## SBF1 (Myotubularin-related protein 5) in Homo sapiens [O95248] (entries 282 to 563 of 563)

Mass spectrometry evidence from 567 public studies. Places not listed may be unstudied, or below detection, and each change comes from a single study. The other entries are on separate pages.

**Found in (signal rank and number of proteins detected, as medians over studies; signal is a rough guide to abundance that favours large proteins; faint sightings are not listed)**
- A549 cells (Homo sapiens with Simian adenovirus Y25 with Severe acute respiratory syndrome coronavirus 2): #3600 of 6400 (1 study)
- HFFF-TERT fibroblasts (Homo sapiens with Human betaherpesvirus 5): #3900 of 7800 (1 study)
- AsPC-1 cells: #3700 of 6700 (1 study)
- MD55A3 cells: #3900 of 7700 (1 study)
- LPS141 cells: #3700 of 6600 (1 study)
- KM12 cells: #3700 of 6700 (1 study)
- dermal fibroblasts: #3500 of 5900 (5 studies, 2800 to 4400)
- T47D cells: #3600 of 6200 (2 studies, 2500 to 4600)
- BJ-5ta cells: #3600 of 6400 (1 study)
- dermal microvascular endothelial cells: #3600 of 6500 (1 study)
- RPMI-8226 cells: #3600 of 6200 (2 studies, 2400 to 4800)
- SCC13 cells: #3000 of 4400 (1 study)
- SCaBER cells: #3400 of 5400 (1 study)
- GAMG cells: #3800 of 7000 (2 studies, 3100 to 4500)
- embryonic stem cells: #4300 of 9000 (3 studies, 4100 to 4400)
- kidney: #3700 of 6400 (1 study)
- iPSC-derived midbrain progenitor cells: #3800 of 6700 (1 study)
- iPSC-derived endothelial cells: #3800 of 6700 (1 study)
- Kasumi-1 cells: #3100 of 4500 (1 study)
- pancreatic islets: #3200 of 4700 (1 study)
- Ewing sarcoma xenograft tumors (Homo sapiens with Mus musculus): #3500 of 5600 (1 study)
- HEK293 Flp-In cells: #4300 of 8400 (1 study)
- peripheral blood leukemia cells: #3500 of 5700 (2 studies, 3200 to 3800)
- MEG-01 cells: #4000 of 7400 (1 study)
- colorectal tumor: #4200 of 8000 (2 studies, 4000 to 4400)
- HCT-15 cells: #3400 of 5400 (1 study)
- LX-2 cells: #4000 of 7300 (2 studies, 3600 to 4400)
- liver: #3700 of 6200 (4 studies, 3200 to 4300)
- HepG2 cells: #4200 of 8000 (10 studies, middle half 3700 to 4800)
- aortic smooth muscle cells: #3400 of 5300 (1 study)
- SW480 cells: #4200 of 7900 (5 studies, 2800 to 5900)
- Calu-3 cells (Homo sapiens with Severe acute respiratory syndrome coronavirus 2): #4100 of 7400 (3 studies, 3000 to 4900)
- RKO cells: #3800 of 6500 (4 studies, 3500 to 4200)
- SEM cells: #4300 of 8100 (1 study)
- induced pluripotent stem cells: #4200 of 7700 (8 studies, middle half 3800 to 4400)
- testis: #3600 of 5700 (1 study)
- H1299 cells: #4200 of 7500 (2 studies, 3400 to 4900)
- HaCaT cells: #4600 of 9000 (2 studies, 3800 to 5400)
- WM239A cells: #4100 of 7200 (1 study)
- HT-29 cells: #4400 of 8300 (4 studies, 2700 to 5600)
- K562 cells: #4200 of 7500 (8 studies, middle half 3100 to 4500)
- A549 cells: #4100 of 7200 (13 studies, middle half 3500 to 4400)
- colon: #3600 of 5600 (2 studies, 3000 to 4300)
- gingival fibroblasts (Homo sapiens with Human alphaherpesvirus 1): #3500 of 5200 (1 study)
- telencephalic organoids: #3800 of 5900 (1 study)
- NCI-H1568 cells: #4200 of 7200 (1 study)
- lung adenocarcinoma cells: #4200 of 7100 (2 studies, 3600 to 4700)
- iPSC-derived cardiac cells: #4100 of 6800 (1 study)
- jejunal mucosa: #4000 of 6400 (1 study)
- VL-17A cells: #3900 of 6100 (1 study)
- cardiac organoids: #4100 of 6600 (1 study)
- A431 cells: #4500 of 8000 (2 studies, 4000 to 4900)
- exocrine pancreas parenchyma: #3800 of 5900 (1 study)
- BT-474 cells: #4400 of 7700 (2 studies, 2700 to 6100)
- peripheral blood AML blasts: #3700 of 5500 (1 study)
- A375 cells: #4600 of 8500 (2 studies, 4000 to 5300)
- metastatic pancreatic ductal adenocarcinoma tumor: #4200 of 7000 (1 study)
- ovarian clear cell carcinoma cells: #3900 of 6100 (1 study)
- SW1990 cells: #4200 of 7000 (1 study)
- U937 cells: #4100 of 6400 (1 study)
- neural progenitor cells: #4400 of 7500 (2 studies, 4300 to 4500)
- ovarian tumor: #4000 of 6400 (1 study)
- SNU-423 cells: #4200 of 6600 (1 study)
- jejunal enterocytes: #4000 of 6200 (1 study)
- monocyte-derived macrophages: #3900 of 5700 (1 study)
- THP-1 cells: #3800 of 5500 (4 studies, 2100 to 4600)
- OECM-1 cells: #4200 of 6700 (1 study)
- PC-3 cells: #4500 of 7500 (4 studies, 2700 to 5100)
- SU.86.86 cells: #4600 of 7900 (1 study)
- osteosarcoma cells: #4400 of 7100 (1 study)
- U1 cells (Homo sapiens with Human immunodeficiency virus 1): #4200 of 6400 (1 study)
- SW620 cells: #4500 of 7300 (2 studies, 4300 to 4600)
- BE(2)-C cells: #4500 of 7400 (1 study)
- cultured adipocytes: #4100 of 6000 (1 study)
- induced hepatocytes: #4000 of 5900 (1 study)
- IMR-90 cells: #4600 of 7500 (1 study)
- lung tumor: #4300 of 6600 (2 studies, 4100 to 4500)
- MV4-11 cells: #4600 of 7400 (3 studies, 4100 to 5400)
- proximal tubular epithelial cells: #4300 of 6400 (1 study)
- Hep3B2.1-7 cells: #4400 of 6600 (1 study)
- BT-20 cells: #4800 of 8100 (1 study)
- blood outgrowth endothelial cells: #4900 of 8300 (1 study)
- OV231 cells: #4600 of 7200 (1 study)
- Calu-3 cells: #4600 of 7400 (2 studies, 4400 to 4900)
- HUVEC: #5000 of 8500 (3 studies, 3700 to 5300)
- SK-N-BE(2) cells: #4800 of 7600 (1 study)
- PEO1 cells: #4400 of 6300 (1 study)
- prostate cancer cells: #5100 of 8400 (2 studies, 4800 to 5400)
- Caco-2 cells (Homo sapiens with Severe acute respiratory syndrome coronavirus 2): #4800 of 7400 (1 study)
- trophectoderm-like cells: #5200 of 8600 (1 study)
- lung endothelial cells: #5200 of 8500 (1 study)
- Ewing sarcoma cells: #4800 of 7300 (1 study)
- liver endothelial cells: #5200 of 8400 (1 study)
- cardiac endothelial cells: #5300 of 8400 (1 study)
- kidney endothelial cells: #5300 of 8500 (1 study)
- liver metastasis: #4900 of 7000 (1 study)
- OVCAR-3 cells: #5400 of 8700 (2 studies, 5100 to 5700)
- aortic endothelial cells: #5400 of 8600 (1 study)
- brain endothelial cells: #5500 of 8500 (1 study)
- NCI-H1975 cells: #5300 of 7900 (1 study)
- SK-MEL-147 cells: #5400 of 8000 (1 study)
- mobilized peripheral blood CD34+ cells: #5700 of 8300 (1 study)
- PANC-1 cells: #5800 of 8400 (1 study)

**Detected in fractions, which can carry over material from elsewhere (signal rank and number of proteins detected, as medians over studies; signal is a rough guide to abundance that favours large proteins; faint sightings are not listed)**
- angular gyrus, sarkosyl-insoluble fraction: #150 of 7500 (1 study)
- plasma cells, cell surface: #140 of 3500 (1 study)
- cerebral cortex, synaptoneurosomes: #180 of 5400 (1 study)
- angular gyrus, Sarkosyl-soluble fraction: #300 of 4000 (1 study)
- spinal cord, synaptoneurosomes: #680 of 5500 (1 study)
- primary NK cells, extracellular vesicles: #390 of 1700 (1 study)
- fetal cortex cerebroids, insoluble extracellular matrix fraction: #470 of 2500 (1 study)
- cerebral cortex, insoluble fraction: #350 of 1200 (1 study)
- cerebral cortex, microvessels: #860 of 6100 (1 study)
- HEK293T cells, extracellular vesicles: #900 of 4200 (1 study)
- fibroblasts, organelles (Homo sapiens with Murine respirovirus): #1300 of 6700 (1 study)
- fibroblasts, organelles: #1400 of 6700 (1 study)
- brain white matter, myelin: #1100 of 4600 (1 study)
- RPE1 cells, chromatin: #1400 of 4600 (1 study)
- fibroblasts, cytosol (Homo sapiens with Murine respirovirus): #1600 of 5900 (1 study)
- fibroblasts, cytosol: #1700 of 6100 (1 study)

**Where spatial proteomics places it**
- nucleus (UniProt gives cytoplasm and perinuclear region): U2OS cells, NCI-H1975 cells, CFBE41o- cells

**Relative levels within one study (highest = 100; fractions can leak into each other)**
- SUM185PE cells 100, MDA-MB-453 cells 59, MDA-MB-468 cells 55, HCC1599 cells 51, down to HCC1937 cells 38
- foreskin fibroblasts 100, embryoid bodies 59, induced pluripotent stem cells 47
- COR-L24 cells 100, TT cells 89, SU.86.86 cells 44, KYSE-270 cells 2
- fractions of trophectoderm stem cells: extracellular vesicles 100, nanovesicles 29
- Jurkat cells 100, CAL-33 cells 55, HEK293T cells 46, SK-N-AS cells 24
- U2OS cells 100, RPE1 cells 79, HEK293T cells 73, HCT116 cells 55
- HPAC cells 100, AsPC-1 cells 42, SW1990 cells 27, MIA PaCa-2 cells 20, down to PANC-1 cells 1

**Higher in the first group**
- 22Rv1 prostate cancer cells vs benign RWPE-1 cells, both in MEM, in human 22Rv1 prostate cancer cells vs human RWPE-1 benign prostate epithelial cells: 2-fold (n=3)
- SARS-CoV-2 infection (24 h) vs mock, in human Calu-3 cells: 1.3-fold (n=3)
- day 25 vs day 0 of differentiation, in human cerebral organoids derived from stem cells: 1.3-fold (n=4)
- day 43 vs day 0 of differentiation, in human cerebral organoids derived from stem cells: 1.7-fold (n=4)
- day 70 vs day 0 of differentiation, in human cerebral organoids derived from stem cells: 2.3-fold (n=4)
- day 120 vs day 0 of differentiation, in human cerebral organoids derived from stem cells: 2.4-fold (n=4)
- cortical organoids (IDMA medium) vs undifferentiated iPSCs, in 10-week cortical organoids differentiated from human induced pluripotent stem cells vs human induced pluripotent stem cells (UCLiOO017-A-1 line): 16-fold (n=3)
- cortical organoids (BrainPhys medium) vs undifferentiated iPSCs, in 10-week cortical organoids differentiated from human induced pluripotent stem cells vs human induced pluripotent stem cells (UCLiOO017-A-1 line): 13-fold (n=3)
- 14 days of differentiation (PBS) vs undifferentiated, in human neural stem cells differentiated in culture for 14 days vs human neural stem cells in culture: 2-fold (n=3)
- polychromatophilic stage vs late basophilic stage, in FACS-sorted erythroid cells from in vitro differentiation of human CD34+ hematopoietic stem and progenitor cells: 1.6-fold (n=4)
- PSTK knockout vs wild type, both treated with BSO, in human HT-1080 cells: 1.9-fold (n=5)
- 50 µM mitragynine (24 h) vs DMSO vehicle, in human HT-29 colorectal adenocarcinoma cells: 1.8-fold (n=5)
- Ngn2-induced neurons (18 days) vs hiPSCs, in human hiPSC-derived Ngn2-induced neurons vs human hiPSCs: 11-fold (n=2)
- day 2 vs day 0 of neuronal differentiation, in H9 human embryonic stem cells differentiating into induced neurons by NGN2 induction: 1.7-fold (n=2)
- day 4 vs day 0 of neuronal differentiation, in H9 human embryonic stem cells differentiating into induced neurons by NGN2 induction: 1.9-fold (n=2)
- day 6 vs day 0 of neuronal differentiation, in H9 human embryonic stem cells differentiating into induced neurons by NGN2 induction: 2.2-fold (n=2)
- day 8 vs day 0 of neuronal differentiation, in H9 human embryonic stem cells differentiating into induced neurons by NGN2 induction: 2.3-fold (n=2); this study has 2 more such comparisons
- 9 days of differentiation vs undifferentiated iPSCs, in human iPSC-derived NGN2-induced glial-free excitatory neurons (igNeurons) differentiated from iPSCs: 5-fold (n=3)
- day 15 vs day 9 of differentiation, in human iPSC-derived NGN2-induced glial-free excitatory neurons (igNeurons) differentiated from iPSCs: 1.9-fold (n=3)
- day 40 neurons vs undifferentiated iPSCs, in human iPSC-derived NGN2-induced glial-free excitatory neurons (igNeurons) differentiated from iPSCs: 9-fold (n=3)
- day 7 of neuronal induction vs undifferentiated iPSCs, in human iPSC-derived cells carrying doxycycline-inducible NGN2, cultured feeder-free: 5-fold (n=3)
- day 14 of neuronal induction vs undifferentiated iPSCs, in human iPSC-derived cells carrying doxycycline-inducible NGN2, cultured feeder-free: 6-fold (n=3)
- day 17 of differentiation vs day 0, in human induced pluripotent stem cells differentiated into keratinocytes in culture: 2.4-fold (n=5)
- day 3 of neuronal differentiation vs undifferentiated iPSCs, in human KOLF2.1J iPSCs differentiated into neurons in culture: 2.2-fold (n=5)
- day 7 of neuronal differentiation vs undifferentiated iPSCs, in human KOLF2.1J iPSCs differentiated into neurons in culture: 4.4-fold (n=5)
- day 10 of neuronal differentiation vs undifferentiated iPSCs, in human KOLF2.1J iPSCs differentiated into neurons in culture: 6.1-fold (n=5)
- day 14 of neuronal differentiation vs undifferentiated iPSCs, in human KOLF2.1J iPSCs differentiated into neurons in culture: 6.6-fold (n=5); this study has 2 more such comparisons
- day 5 vs day 0 of doxycycline-induced NGN3 differentiation, in human NGN3-inducible iPSC-derived neurons (NGN3m line) differentiated in culture: quantified only in Day 5 (n=3)
- day 5 vs day 3 of doxycycline-induced NGN3 differentiation, in human NGN3-inducible iPSC-derived neurons (NGN3m line) differentiated in culture: 3.3-fold (n=3)
- day 11 of differentiation vs day 0 iPSCs, in human Ff-I01 iPSCs differentiated into hepatocyte-like cells in 2D culture: 1.8-fold (n=3)
- day 13 of differentiation vs day 0 iPSCs, in human Ff-I01 iPSCs differentiated into hepatocyte-like cells in 2D culture: 1.8-fold (n=3)
- day 17 of differentiation vs day 0 iPSCs, in human Ff-I01 iPSCs differentiated into hepatocyte-like cells in 2D culture: 1.7-fold (n=2)
- day 21 of differentiation vs day 0 iPSCs, in human Ff-I01 iPSCs differentiated into hepatocyte-like cells in 2D culture: 1.7-fold (n=3)
- differentiation day 3 (72 h) vs proliferating myoblasts (day -1), in immortalized human KM155C25 skeletal muscle satellite cells: 1.3-fold (n=3)
- differentiation day 4 (96 h) vs proliferating myoblasts (day -1), in immortalized human KM155C25 skeletal muscle satellite cells: 1.5-fold (n=3)
- LNCaP prostate cancer cells vs benign RWPE-1 cells, both in MEM, in human LNCaP prostate cancer cells vs human RWPE-1 benign prostate epithelial cells: 1.6-fold (n=3)
- day 15 of differentiation vs day 0, wild type, in human LUHMES cells differentiated towards neurons in culture: 3.5-fold (n=3)
- long-term estrogen-deprived (LTED) cells in their own estrogen-free medium vs parental cells in normal medium, in human MCF7 breast cancer cells: 1.5-fold (n=3)
- long-term estrogen deprivation vs parental regular medium, in human MCF7 breast cancer cells: 1.5-fold (n=3)
- day 59 duct-like organoids vs day 13 pancreatic progenitors, in pancreatic cells differentiated in vitro from human embryonic stem cell line HUES8: 1.4-fold (n=3)
- PC3 prostate cancer cells vs benign RWPE-1 cells, both in MEM, in human PC3 prostate cancer cells vs human RWPE-1 benign prostate epithelial cells: 2.3-fold (n=3)
- day 3 vs day 0 of neuronal induction, 2D culture, in human ReNcell neural stem cells differentiated into neurons: 1.4-fold (n=2)
- day 8 vs day 0 of neuronal induction, 2D culture, in human ReNcell neural stem cells differentiated into neurons: 1.9-fold (n=2)
- day 18 vs day 0 of neuronal induction, 2D culture, in human ReNcell neural stem cells differentiated into neurons: 1.9-fold (n=2)
- day 8 vs day 0 of neuronal induction, 3D culture, in human ReNcell neural stem cells differentiated into neurons: 1.5-fold (n=2)
- day 18 vs day 0 of neuronal induction, 3D culture, in human ReNcell neural stem cells differentiated into neurons: 1.5-fold (n=2)
- differentiated vs undifferentiated, wild type, in human SH-SY5Y neuroblastoma cells: 1.7-fold (n=3)
- retinoic acid in 10% FBS for 6 days vs undifferentiated, in human SH-SY5Y neuroblastoma cells: 1.7-fold (n=3)
- retinoic acid then retinoic acid plus TPA in 10% FBS for 6 days vs undifferentiated, in human SH-SY5Y neuroblastoma cells: 1.6-fold (n=3)
- retinoic acid in 3% FBS for 6 days vs undifferentiated, in human SH-SY5Y neuroblastoma cells: 2.1-fold (n=3)
- 10 µM L41 (72 h) vs untreated, in human U251 glioblastoma cells: 1.7-fold (n=3)
- aging vs control, in human WI-38 fibroblast cells: 1.7-fold

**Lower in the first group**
- EBV infection (2 days) vs uninfected, in primary B cells isolated from human peripheral blood and cultured: 1.4-fold (n=3)
- EBV infection (4 days) vs uninfected, in primary B cells isolated from human peripheral blood and cultured: 1.9-fold (n=3)
- EBV infection (7 days) vs uninfected, in primary B cells isolated from human peripheral blood and cultured: 2.1-fold (n=3)
- EBV infection (14 days) vs uninfected, in primary B cells isolated from human peripheral blood and cultured: 2.1-fold (n=3)
- EBV infection (28 days) vs uninfected, in primary B cells isolated from human peripheral blood and cultured: 2.2-fold (n=3)
- leukocyte adhesion deficiency vs healthy, in purified blood neutrophil granulocytes from humans: 2.4-fold (n=3)
- c9+FTLD-TDP vs healthy control, in brain tissue from human donors: 2.8-fold (n=10)
- 48 h after BCR stimulation vs before stimulation, in primary chronic lymphocytic leukemia B cells from peripheral blood of patients, cultured ex vivo: 1.6-fold (n=6)
- 30 days of differentiation vs undifferentiated stem cells, in human neocortex-derived neuroepithelial stem cell cultures: 4.6-fold (n=3)
- 60 days of differentiation vs undifferentiated stem cells, in human neocortex-derived neuroepithelial stem cell cultures: 6.5-fold (n=3)
- 90 days of differentiation vs undifferentiated stem cells, in human neocortex-derived neuroepithelial stem cell cultures: 3.2-fold (n=3)
- 120 days of differentiation vs undifferentiated stem cells, in human neocortex-derived neuroepithelial stem cell cultures: 3.2-fold (n=2)
- DAP5 shRNA knockdown vs non-targeting shRNA, in human H9 embryonic stem cells grown on Matrigel after passage on mouse feeder fibroblasts: 1.7-fold (n=4)
- Barrett's esophagus vs normal esophagus, in esophageal biopsies from humans: 1.9-fold (n=5)
- invasive carcinoma vs FOXJ1-negative epithelium, in laser-microdissected epithelial cells from human fallopian tube lesions and high-grade serous carcinoma: 1.6-fold (n=6)
- cerebral amyloid angiopathy vs non-demented controls (Braak 0-3), in frontal cortex tissue homogenates from human donors: 1.7-fold (n=5)
- BRG1 knockout after 8 months vs early time point, in human HCT116 colorectal cancer cells: 1.4-fold (n=2)
- ATP5MG-tFT expression vs no fusion protein, in human HEK293 Flp-In T-REx cells: 2.7-fold (n=4)
- ATP5MG-tFT vs ILE-Deg-tFT expression, in human HEK293 Flp-In T-REx cells: 3.1-fold (n=4)
- doxycycline-induced SPG7 E409Q vs uninduced (DMSO), in human HEK cells with inducible His-tagged SPG7: 1.6-fold (n=5)
- Torin2 (24 h) vs DMSO, in human HMC3 microglial cells: 1.6-fold (n=3)
- Zika virus infection vs mock, in empty-vector control cells, in human Huh7.5 hepatoma cells transduced with lentivirus: 2.3-fold (n=4)
- dengue virus 2 infection vs mock, in empty-vector control cells, in human Huh7.5 hepatoma cells transduced with lentivirus: 2.1-fold (n=5)
- DMAG-17 (3 days) vs untreated, in proliferative early-passage human IMR90 lung fibroblasts: 1.8-fold (n=3)
- iPSC 201B7 vs parental dermal fibroblasts, in human induced pluripotent stem cells 201B7 vs human dermal fibroblasts HDF1388 in culture: 2.5-fold (n=3)
- RNF19B activation vs non-targeting control, both after CTL019 CAR-T cells, in human JeKo-1 mantle cell lymphoma cells with CRISPR activation: 2.1-fold (n=3)
- chronic BRAF-inhibitor resistant vs parental, both DMSO-treated, in human K029A melanoma cells: 2.1-fold (n=3)
- 5 uM brequinar (7 days) vs DMSO, in human PaTu-8902 pancreatic cancer cells: 1.6-fold (n=3)
- palbociclib alone (enlarged) vs palbociclib plus Torin1 for 6 days, in human RPE1 cells arrested in G1 with palbociclib: 1.4-fold (n=3)
- FB23-2 (8 µM, 24 h) vs DMSO, in patient-derived SU-DIPGXIII diffuse midline glioma cells: quantified only in DMSO control (n=3)
- H2O2 (60 min) vs untreated, in chromatin fraction of human U2OS cells: 1.9-fold (n=4)
- 100 mM ethanol for 48 h vs untreated, in human VL-17A cells (HepG2 derivative overexpressing alcohol dehydrogenase and CYP2E1): 1.5-fold (n=5)
- MS chronic inactive lesion vs control white matter, in laser-microdissected formalin-fixed post-mortem human brain tissue: 10-fold (n=3)

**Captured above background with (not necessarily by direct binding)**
- 3xFLAG-AMBRA1 pull-down vs 3xFLAG alone, in anti-FLAG pull-downs from human BT-16 atypical teratoid rhabdoid tumor cells: quantified only in BT16 AMBRA1 (n=5)
- 3xFLAG-AMBRA1 pull-down vs 3xFLAG alone, in anti-FLAG pull-downs from human CHLA-266 atypical teratoid rhabdoid tumor cells: quantified only in CHLA266 AMBRA1 (n=5)
- IL-12alpha co-IP vs empty vector, both UV-irradiated, in co-immunoprecipitates from transfected human cells: 3.1-fold (n=3)
- IL-23alpha co-IP vs empty vector, both UV-irradiated, in co-immunoprecipitates from transfected human cells: 3.3-fold (n=3)
- LNA phosphorothioate SSO pull-down vs beads alone, in streptavidin bead pull-downs from lysates of differentiated human KM571 muscle cells: quantified only in LNA SSO (n=3)
- 2'MOE phosphorothioate SSO pull-down vs beads alone, in streptavidin bead pull-downs from lysates of differentiated human KM571 muscle cells: quantified only in 2'MOE SSO (n=3)
- tcDNA phosphorothioate SSO pull-down vs beads alone, in streptavidin bead pull-downs from lysates of differentiated human KM571 muscle cells: quantified only in tcDNA SSO (n=3)
- tcDNA TSB-C1 pull-down vs beads alone, in streptavidin bead pull-downs from lysates of differentiated human KM571 muscle cells: quantified only in tcDNA TSB-C1 (n=3)
- tcDNA TSB-T3 pull-down vs beads alone, in streptavidin bead pull-downs from lysates of differentiated human KM571 muscle cells: quantified only in tcDNA TSB-T3 (n=3)
- wild-type FUBI-eS30-StHA pull-down vs HASt-GFP pull-down, in StrepTactin pull-downs from human HEK293 Flp-In T-REx cells: quantified only in FUBI-eS30 WT (n=3)
- G73,74A FUBI-eS30-StHA pull-down vs HASt-GFP pull-down, in StrepTactin pull-downs from human HEK293 Flp-In T-REx cells: quantified only in G73,74A mutant (n=3)
- G74V FUBI-eS30-StHA pull-down vs HASt-GFP pull-down, in StrepTactin pull-downs from human HEK293 Flp-In T-REx cells: quantified only in G74V mutant (n=3)
- EPHB6-BirA*-FLAG pull-down vs YFP-BirA*-FLAG control, in streptavidin pull-downs from human Flp-In T-REx HEK293 cells expressing BirA* fusion proteins, treated with tetracycline and biotin: 14-fold (n=3)
- EGFP-MAST1 truncation mast116 pull-down vs EGFP alone, in GFP-Trap pull-downs from human HEK293 cells overexpressing EGFP-tagged constructs: 14-fold (n=3)
- anti-CCT3 IP vs mock IgG IP, nuclear fraction, in pull-downs from the nuclear fraction of DSP-crosslinked human HEK293-F cells: quantified only in nucleus CCT3 (n=4)
- FLAG-SCRIB pull-down vs control pull-down, in anti-FLAG pull-downs from human HEK293T cells: 70-fold (n=9)
- APEX2-SEC13 vs APEX2 alone, in TECPR2 mutant cells, in human 293T cells expressing APEX2 alone or APEX2-tagged ER exit site components: quantified only in MUT SEC13 (n=4)
- miniTurbo-CSNK1G1 (30 min biotin) vs miniTurbo-V5 alone (60 min biotin), in streptavidin pull-downs from human HEK293T cells: quantified only in CK1γ1 bait (n=3)
- miniTurbo-CSNK1G3 (30 min biotin) vs miniTurbo-V5 alone (60 min biotin), in streptavidin pull-downs from human HEK293T cells: quantified only in CK1γ3 bait (n=3)
- PSMC2-BirA* pull-down vs BirA* alone, in streptavidin pull-downs from human HEK293T (Flp-In T-REx 293) cells with tetracycline-induced expression of the biotin ligase BirA*, grown with biotin: 5.3-fold (n=4)
- VPS72 antibody IP vs GFP antibody IP, in native mononucleosome chromatin immunoprecipitates from human HEK293T cells: quantified only in VPS72 IP (n=2)
- EPHA2-BirA*-FLAG BioID vs YFP-BirA*-FLAG control, in streptavidin pull-downs from human HEK293 T-REx cells expressing BirA*-FLAG fusions, induced with tetracycline and treated with biotin: 15-fold (n=3)
- PRICKLE3 miniTurboID vs miniTurboID alone, in streptavidin pull-downs of biotinylated proteins from human HEK293 T-REx cells expressing miniTurboID-V5: 3.3-fold (n=5)
- GFP-WDFY2 pull-down vs GFP alone, in GFP-Trap pull-downs from human hTERT-RPE1 cells stably expressing GFP-WDFY2 vs GFP-Trap pull-downs from human hTERT-RPE1 cells stably expressing GFP: quantified only in GFP-WDFY2 (n=3)
- AS25 monobody pull-down vs HA4 Y87A control monobody pull-down, in streptavidin pull-downs with biotinylated monobodies from human K562 cell lysate: 43-fold (n=3)

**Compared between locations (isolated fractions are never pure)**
- density fraction 4 (endo-lysosomal-enriched EVs) vs fraction 1 (plasma membrane-enriched EVs), in extracellular vesicles isolated by density gradient from postmortem brain tissue of individuals with Alzheimer's disease: 3.6-fold higher (n=8)
- density fraction 8 vs fraction 1, in extracellular vesicles isolated by density gradient from postmortem brain tissue of individuals with Alzheimer's disease: 3.1-fold higher (n=5)
- nucleus vs cytosol, resting cells, in Homo sapiens CD4+ T cells: 1.6-fold lower (n=3)
- membrane/organelle fraction vs cytosol, resting cells, in Homo sapiens CD4+ T cells: 1.5-fold lower (n=3)
- CD8+ T cells vs B cells, in Homo sapiens: 2.2-fold higher (n=4)
- isolated cerebral vessels vs bulk cortical tissue, in cortical brain tissue of healthy adult humans: 4.1-fold lower (n=4)
- fibroblasts vs iPSCs, in Homo sapiens: 2.1-fold higher (n=3)
- foreskin fibroblasts vs H9 embryonic stem cells, in Homo sapiens: 1.4-fold higher (n=3)
- foreskin fibroblasts vs HS980 embryonic stem cells, in Homo sapiens: 1.4-fold higher (n=3)
- neurites vs somata, wild-type ZNF804A, in Homo sapiens iPSC-derived cortical neurons: 3.7-fold higher (n=5)
- 100,000 g pellet vs 10,000 g pellet, in extracellular vesicles from conditioned medium of human Jurkat cells: 1.8-fold higher (n=3)
- KURAMOCHI vs OVSAHO cells, in Homo sapiens: 1.6-fold higher (n=6)
- CD44-negative GLAST-negative oligodendrocyte-like cells vs CD44-positive GLAST-positive astrocyte-like cells, in sorted cells of the IDH1-mutant astrocytoma-derived line LGG275 after growth factor withdrawal: 2.1-fold lower (n=3)
- ductal organoids vs exocrine tissue, in Homo sapiens: 5.2-fold lower (n=2)
- small extracellular vesicles vs cell lysate, in human SW480 colorectal cancer cells: quantified only in SW480 sEV (n=3)
- large extracellular vesicles vs cell lysate, in human SW480 colorectal cancer cells: quantified only in SW480 lEV (n=3)
- extracellular vesicles vs whole cell lysate, in Homo sapiens trophectoderm stem cells: 6.3-fold higher (n=6)
- white matter vs cortex in control brain, in laser-microdissected formalin-fixed post-mortem human brain tissue: 2.1-fold lower (n=3)

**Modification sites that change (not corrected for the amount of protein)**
- S1078 phosphorylation (O95248): 10% serum (10 min) vs untreated, in human HaCaT cells: 2.4-fold higher (n=4)
- S1078 phosphorylation (O95248): cisplatin for 24 h vs untreated, V5 control cells, in human OVCAR5 ovarian cancer cells: 2.5-fold lower (n=4)
- S1078 phosphorylation (O95248): DYRK1B-SFB overexpression (doxycycline, 36 h) vs DYRK1B control line, in human RPE1 epithelial cells: 2.2-fold higher (n=2)
- S1142 phosphorylation (O95248): 30 min anti-IgM stimulation vs unstimulated, both with DMSO solvent, in human BL-2 Burkitt lymphoma cells: 2.1-fold higher (n=2)
- S1142 phosphorylation (O95248): DYRK1B-SFB overexpression (doxycycline, 36 h) vs DYRK1B control line, in human RPE1 epithelial cells: 1.4-fold higher (n=2)
- S1142 phosphorylation (O95248): 8 days vs 0 min of differentiation, in human pluripotent stem cells differentiating into cerebral organoids: 1.8-fold higher (n=4)
- S118 phosphorylation (O95248): 30 min anti-IgM stimulation vs unstimulated, both with DMSO solvent, in human BL-2 Burkitt lymphoma cells: 1.8-fold higher (n=2)
- S1229 phosphorylation (O95248): 30 min anti-IgM stimulation vs unstimulated, both with DMSO solvent, in human BL-2 Burkitt lymphoma cells: 1.4-fold lower (n=2)
- S1229 phosphorylation (O95248): cisplatin for 24 h vs untreated, V5-CT45 cells, in human OVCAR5 ovarian cancer cells: 1.9-fold higher (n=4)
- S1229 phosphorylation (O95248): USP7 inhibitor (4 h) vs untreated, in human retinal pigment epithelial cells: 1.3-fold higher (n=2)
- S1281 and/or S1285 and/or S1288 phosphorylation (O95248): 2 µM rosiglitazone vs solvent control, in differentiated human SGBS adipocytes at day 12: 8.3-fold higher (n=4)
- S1281 and/or S1285 and/or S1288 phosphorylation (O95248): differentiated adipocytes (solvent) vs preadipocytes, in differentiated human SGBS adipocytes at day 12 vs human SGBS preadipocytes: 6.7-fold lower (n=4)
- S1749 phosphorylation (O95248): 10% serum (10 min) vs untreated, in human cardiac myocytes (HCM) in culture: 2.7-fold higher (n=4)
- S1749 phosphorylation (O95248): 10% serum (10 min) vs untreated, in human ML-1 cells: 270-fold higher (n=4)
- S969 phosphorylation (O95248): 10% serum (10 min) vs untreated, in human ML-1 cells: 2.5-fold lower (n=4)
- T1034 phosphorylation (O95248): 10% serum (10 min) vs untreated, in human cardiac myocytes (HCM) in culture: 3.1-fold lower (n=4)
- T1034 phosphorylation (O95248): 10% serum (10 min) vs untreated, in human ML-1 cells: 3.7-fold lower (n=4)
- T1118 phosphorylation (O95248): 10% serum (10 min) vs untreated, in human ML-1 cells: 1.6-fold lower (n=4)
- T1138 phosphorylation (O95248): hypoxia and glucose deprivation vs normoxia and glucose-replete, in human 5637 bladder cancer cells: 2.1-fold higher (n=3)
- T1138 phosphorylation (O95248): DYRK1A(WT)-SFB overexpression vs parental, in human RPE-1 retinal pigment epithelial cells: 1.3-fold higher (n=4)
- T1138 phosphorylation (O95248): kinase-dead DYRK1A(K188R)-SFB vs wild-type DYRK1A-SFB overexpression, in human RPE-1 retinal pigment epithelial cells: 1.5-fold lower (n=4)
- T1138 phosphorylation (O95248): 8 days vs 0 min of differentiation, in human pluripotent stem cells differentiating into cerebral organoids: 1.7-fold higher (n=4)
- T1694 phosphorylation (O95248): 10% serum (10 min) vs untreated, in human cardiac myocytes (HCM) in culture: 2-fold lower (n=4)
- T1694 phosphorylation (O95248): 10% serum (10 min) vs untreated, in human HaCaT cells: 3.5-fold lower (n=4)
- T1748 phosphorylation (O95248): 10% serum (10 min) vs untreated, in human HaCaT cells: 71-fold lower (n=4)
- Y1752 phosphorylation (O95248): 10% serum (10 min) vs untreated, in human MIA PaCa-2 cells: 10-fold higher (n=4)
- Y476 tyrosine phosphorylation (O95248): CSK inhibitor (120 min) vs DMSO, in human TMD8 B-cell lymphoma cells: 1.7-fold higher (n=3)